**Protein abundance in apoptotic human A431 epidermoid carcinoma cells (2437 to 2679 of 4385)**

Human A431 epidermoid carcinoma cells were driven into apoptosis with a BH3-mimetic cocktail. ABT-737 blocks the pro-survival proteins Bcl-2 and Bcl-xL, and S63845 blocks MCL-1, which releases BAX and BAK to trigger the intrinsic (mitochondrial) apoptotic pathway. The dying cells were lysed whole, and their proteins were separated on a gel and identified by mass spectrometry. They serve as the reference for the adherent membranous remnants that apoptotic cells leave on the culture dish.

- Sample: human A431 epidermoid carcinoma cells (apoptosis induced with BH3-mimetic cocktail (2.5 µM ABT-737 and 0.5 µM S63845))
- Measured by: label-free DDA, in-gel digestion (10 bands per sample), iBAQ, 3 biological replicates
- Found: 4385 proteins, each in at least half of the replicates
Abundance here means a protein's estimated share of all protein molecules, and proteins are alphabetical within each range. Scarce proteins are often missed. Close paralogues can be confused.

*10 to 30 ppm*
- AAAS – Aladin
- ABCF3 – ATP-binding cassette sub-family F member 3
- ACAP2 – Arf-GAP with coiled-coil, ANK repeat and PH domain-containing protein 2
- ACOT8 – Acyl-coenzyme A thioesterase 8
- AFAP1L2 – Actin filament-associated protein 1-like 2
- AGK – Acylglycerol kinase, mitochondrial
- AGO2 – Protein argonaute-2
- AGPAT2 – 1-acyl-sn-glycerol-3-phosphate acyltransferase beta
- ALG2 – Alpha-1,3/1,6-mannosyltransferase ALG2
- AP3M1 – AP-3 complex subunit mu-1
- APOL2 – Apolipoprotein L2
- ARFGAP2 – ADP-ribosylation factor GTPase-activating protein 2
- ARG1 – Arginase-1
- ARGLU1 – Arginine and glutamate-rich protein 1
- ARL2BP – ADP-ribosylation factor-like protein 2-binding protein
- ARMC1 – Armadillo repeat-containing protein 1
- ARMC10 – Armadillo repeat-containing protein 10
- ARMT1 – Damage-control phosphatase ARMT1
- ASAH1 – Acid ceramidase
- ASL – Argininosuccinate lyase
- ATE1 – Arginyl-tRNA--protein transferase 1
- ATP2B4 – Plasma membrane calcium-transporting ATPase 4
- ATP2C1 – Calcium-transporting ATPase type 2C member 1
- ATP6AP2 – Renin receptor
- ATXN2L – Ataxin-2-like protein
- AUH – Methylglutaconyl-CoA hydratase, mitochondrial
- BAG2 – BAG family molecular chaperone regulator 2
- BCL10 – B-cell lymphoma/leukemia 10
- BET1L – BET1-like protein
- BLOC1S1 – Biogenesis of lysosome-related organelles complex 1 subunit 1
- C14orf119 – Uncharacterized protein C14orf119
- C8orf33 – UPF0488 protein C8orf33
- CASP14 – Caspase-14
- CBR4 – 3-oxoacyl-[acyl-carrier-protein] reductase
- CDC73 – Parafibromin
- CDK7 – Cyclin-dependent kinase 7
- CMAS – N-acylneuraminate cytidylyltransferase
- COMMD1 – COMM domain-containing protein 1
- COMMD2 – COMM domain-containing protein 2
- COMMD5 – COMM domain-containing protein 5
- COMMD6 – COMM domain-containing protein 6
- CPSF2 – Cleavage and polyadenylation specificity factor subunit 2
- CPSF3 – Cleavage and polyadenylation specificity factor subunit 3
- CRYBG1 – Beta/gamma crystallin domain-containing protein 1
- CTSA – Lysosomal protective protein
- CUL4B – Cullin-4B
- CUTC – Copper homeostasis protein cutC homolog
- CZIB – CXXC motif containing zinc binding protein
- DCAF7 – DDB1- and CUL4-associated factor 7
- DCTD – Deoxycytidylate deaminase
- DDA1 – DET1- and DDB1-associated protein 1
- DDX18 – ATP-dependent RNA helicase DDX18
- DDX60 – Probable ATP-dependent RNA helicase DDX60
- DENND10/DENND10P1 – DENN domain-containing protein 10
- DNAJC10 – DnaJ homolog subfamily C member 10
- DPCD – Protein DPCD
- DSG1 – Desmoglein-1
- DSG3 – Desmoglein-3
- DYNC1LI1 – Cytoplasmic dynein 1 light intermediate chain 1
- EARS2 – Nondiscriminating glutamyl-tRNA synthetase EARS2, mitochondrial
- EEFSEC – Selenocysteine-specific elongation factor
- ELAVL2/ELAVL4 – ELAV-like protein 2
- ELMOD2 – ELMO domain-containing protein 2
- EMC4 – ER membrane protein complex subunit 4
- ENDOD1 – Endonuclease domain-containing 1 protein
- ERC1 – ELKS/Rab6-interacting/CAST family member 1
- ERI3 – ERI1 exoribonuclease 3
- FABP3 – Fatty acid-binding protein, heart
- FAM241B – Protein FAM241B
- FAM91A1 – Protein FAM91A1
- FBLIM1 – Filamin-binding LIM protein 1
- FMC1 – Protein FMC1 homolog
- GALT – Galactose-1-phosphate uridylyltransferase
- GAPVD1 – GTPase-activating protein and VPS9 domain-containing protein 1
- GAR1 – H/ACA ribonucleoprotein complex subunit 1
- GEMIN2 – Gem-associated protein 2
- GEMIN7 – Gem-associated protein 7
- GET4 – Golgi to ER traffic protein 4 homolog
- GHITM – Growth hormone-inducible transmembrane protein
- GLB1 – Beta-galactosidase
- GLUL – Glutamine synthetase
- GNA11/GNA14 – Guanine nucleotide-binding protein subunit alpha-11
- GNA13 – Guanine nucleotide-binding protein subunit alpha-13
- GNAQ – Guanine nucleotide-binding protein G(q) subunit alpha
- GNAS – Guanine nucleotide-binding protein G(s) subunit alpha isoforms XLas
- GSDME – Gasdermin-E
- GTPBP1 – GTP-binding protein 1
- HAGH – Hydroxyacylglutathione hydrolase, mitochondrial
- HEATR1 – HEAT repeat-containing protein 1
- HINT3 – Adenosine 5'-monophosphoramidase HINT3
- HIP1R – Huntingtin-interacting protein 1-related protein
- HMBS – Porphobilinogen deaminase
- HMGA2 – High mobility group protein HMGI-C
- HPCAL1/HPCA/NCALD – Hippocalcin-like protein 1
- IFIT1 – Antiviral innate immune response effector IFIT1
- IFT25 – Intraflagellar transport protein 25 homolog
- IK – Protein Red
- IMP4 – U3 small nucleolar ribonucleoprotein protein IMP4
- IVD – Isovaleryl-CoA dehydrogenase, mitochondrial
- KDSR – 3-ketodihydrosphingosine reductase
- KIF3B – Kinesin-like protein KIF3B
- KRT4 – Keratin, type II cytoskeletal 4
- KRT6C – Keratin, type II cytoskeletal 6C
- KRT86/KRT81 – Keratin, type II cuticular Hb6
- LAMTOR5 – Ragulator complex protein LAMTOR5
- LCMT1 – Leucine carboxyl methyltransferase 1
- LIMS1 – LIM and senescent cell antigen-like-containing domain protein 1
- LMAN2L – VIP36-like protein
- LPCAT1 – Lysophosphatidylcholine acyltransferase 1
- LSS – Lanosterol synthase
- MAP2K2 – Dual specificity mitogen-activated protein kinase kinase 2
- MBLAC2 – Acyl-coenzyme A thioesterase MBLAC2
- MCAT – Malonyl-CoA-acyl carrier protein transacylase, mitochondrial
- MGME1 – Mitochondrial genome maintenance exonuclease 1
- MGMT – Methylated-DNA--protein-cysteine methyltransferase
- MINPP1 – Multiple inositol polyphosphate phosphatase 1
- MRE11 – Double-strand break repair protein MRE11
- MRFAP1 – MORF4 family-associated protein 1
- MRPL30 – Large ribosomal subunit protein uL30m
- MRPL32 – Large ribosomal subunit protein bL32m
- MRPS11 – Small ribosomal subunit protein uS11m
- MRPS12 – Small ribosomal subunit protein uS12m
- MRPS15 – Small ribosomal subunit protein uS15m
- MSH6 – DNA mismatch repair protein Msh6
- MTA1 – Metastasis-associated protein MTA1
- MTCH1 – Mitochondrial carrier homolog 1
- MTX3 – Metaxin-3
- MZT2B/MZT2A – Mitotic-spindle organizing protein 2B
- NAA25 – N-alpha-acetyltransferase 25, NatB auxiliary subunit
- NADK2 – NAD kinase 2, mitochondrial
- NAXD – ATP-dependent (S)-NAD(P)H-hydrate dehydratase
- NCAPH – Condensin complex subunit 2
- NCOA5 – Nuclear receptor coactivator 5
- NDUFA10 – NADH dehydrogenase [ubiquinone] 1 alpha subcomplex subunit 10, mitochondrial
- NDUFA11 – NADH dehydrogenase [ubiquinone] 1 alpha subcomplex subunit 11
- NDUFA3 – NADH dehydrogenase [ubiquinone] 1 alpha subcomplex subunit 3
- NDUFB6 – NADH dehydrogenase [ubiquinone] 1 beta subcomplex subunit 6
- NFS1 – Cysteine desulfurase
- NOP16 – Nucleolar protein 16
- NOP9 – Nucleolar protein 9
- NUDT3 – Diphosphoinositol polyphosphate phosphohydrolase 1
- OTUD6B – Deubiquitinase OTUD6B
- PARL – Presenilin-associated rhomboid-like protein, mitochondrial
- PCBD2 – Pterin-4-alpha-carbinolamine dehydratase 2
- PCID2 – PCI domain-containing protein 2
- PDS5A – Sister chromatid cohesion protein PDS5 homolog A
- PEX14 – Peroxisomal membrane protein PEX14
- PGP – Glycerol-3-phosphate phosphatase
- PIK3R1 – Phosphatidylinositol 3-kinase regulatory subunit alpha
- PLEKHF1 – Pleckstrin homology domain-containing family F member 1
- PLOD2 – Procollagen-lysine,2-oxoglutarate 5-dioxygenase 2
- PNKP – Bifunctional polynucleotide phosphatase/kinase
- POLR2A – DNA-directed RNA polymerase II subunit RPB1
- PPIE – Peptidyl-prolyl cis-trans isomerase E
- PPP1R12A – Protein phosphatase 1 regulatory subunit 12A
- PPP4C – Serine/threonine-protein phosphatase 4 catalytic subunit
- PRKAA1 – 5'-AMP-activated protein kinase catalytic subunit alpha-1
- PRKRA – Interferon-inducible double-stranded RNA-dependent protein kinase activator A
- PRMT3 – Protein arginine N-methyltransferase 3
- PRPS1 – Ribose-phosphate pyrophosphokinase 1
- PRTFDC1 – Phosphoribosyltransferase domain-containing protein 1
- PTPMT1 – Phosphatidylglycerophosphatase and protein-tyrosine phosphatase 1
- PTTG1IP – Pituitary tumor-transforming gene 1 protein-interacting protein
- QDPR – Dihydropteridine reductase
- RAB38 – Ras-related protein Rab-38
- RAB3GAP2 – Rab3 GTPase-activating protein non-catalytic subunit
- RAB5IF – GEL complex subunit OPTI
- RABAC1 – Prenylated Rab acceptor protein 1
- RDH13 – Retinol dehydrogenase 13
- RFC5 – Replication factor C subunit 5
- RGS10 – Regulator of G-protein signaling 10
- RMND1 – Required for meiotic nuclear division protein 1 homolog
- RNASEH2A – Ribonuclease H2 subunit A
- RNASEH2C – Ribonuclease H2 subunit C
- RNF114 – E3 ubiquitin-protein ligase RNF114
- RPF2 – Ribosome production factor 2 homolog
- RPP14 – Ribonuclease P protein subunit p14
- RPP25 – Ribonuclease P protein subunit p25
- RPS6KA4 – Ribosomal protein S6 kinase alpha-4
- RRP9 – U3 small nucleolar RNA-interacting protein 2
- RRS1 – Ribosome biogenesis regulatory protein homolog
- RTF2 – Replication termination factor 2
- SAMHD1 – Deoxynucleoside triphosphate triphosphohydrolase SAMHD1
- SAP30 – Histone deacetylase complex subunit SAP30
- SAR1B – Small COPII coat GTPase SAR1B
- SCAMP1 – Secretory carrier-associated membrane protein 1
- SCD – Stearoyl-CoA desaturase
- SCYL1 – N-terminal kinase-like protein
- SEC24B – Protein transport protein Sec24B
- SELENOT – Thioredoxin reductase-like selenoprotein T
- SH3BGRL – Adapter SH3BGRL
- SLC27A4 – Long-chain fatty acid transport protein 4
- SLC38A2 – Sodium-coupled neutral amino acid symporter 2
- SLC7A1 – High affinity cationic amino acid transporter 1
- SMCHD1 – Structural maintenance of chromosomes flexible hinge domain-containing protein 1
- SNAP23 – Synaptosomal-associated protein 23
- SNX8 – Sorting nexin-8
- SNX9 – Sorting nexin-9
- SPAG9 – C-Jun-amino-terminal kinase-interacting protein 4
- SPRR1B/SPRR1A – Cornifin-B
- SRA1 – Steroid receptor RNA activator 1
- SRPRA – Signal recognition particle receptor subunit alpha
- STK26 – Serine/threonine-protein kinase 26
- STUB1 – E3 ubiquitin-protein ligase CHIP
- STX16 – Syntaxin-16
- STX6 – Syntaxin-6
- SULT1A4/SULT1A3 – Sulfotransferase 1A4
- SUPT4H1 – Transcription elongation factor SPT4
- SUPT6H – Transcription elongation factor SPT6
- TBL2 – Transducin beta-like protein 2
- TBL3 – Transducin beta-like protein 3
- THBS1 – Thrombospondin-1
- THOC1 – THO complex subunit 1
- THOC2 – THO complex subunit 2
- TIMM17B – Mitochondrial import inner membrane translocase subunit Tim17-B
- TIMM29 – Mitochondrial import inner membrane translocase subunit Tim29
- TIMM8B – Mitochondrial import inner membrane translocase subunit Tim8 B
- TMEM160 – Transmembrane protein 160
- TMEM214 – Transmembrane protein 214
- TMEM41A – Transmembrane protein 41A
- TMEM70 – Transmembrane protein 70, mitochondrial
- TMTC3 – Protein O-mannosyl-transferase TMTC3
- TMUB1 – Transmembrane and ubiquitin-like domain-containing protein 1
- TNKS1BP1 – 182 kDa tankyrase-1-binding protein
- TOP2A – DNA topoisomerase 2-alpha
- TOR1A – Torsin-1A
- TPM1 – Tropomyosin alpha-1 chain
- TRMT1 – tRNA (guanine(26)-N(2))-dimethyltransferase
- TSPAN15 – Tetraspanin-15
- TVP23C – Golgi apparatus membrane protein TVP23 homolog C
- U2SURP – U2 snRNP-associated SURP motif-containing protein
- UCK2 – Uridine-cytidine kinase 2
- USP39 – Ubiquitin carboxyl-terminal hydrolase 39
- UTP4 – U3 small nucleolar RNA-associated protein 4 homolog
- VAC14 – Protein VAC14 homolog
- VPS37B – Vacuolar protein sorting-associated protein 37B
- WASH3P/WASH2P/WASH6P/… – Putative WAS protein family homolog 3
- WASL – Actin nucleation-promoting factor WASL
- WDR12 – Ribosome biogenesis protein WDR12
- WDR36 – WD repeat-containing protein 36
- WDR54 – WD repeat-containing protein 54
- YIPF4 – Protein YIPF4
- ZW10 – Centromere/kinetochore protein zw10 homolog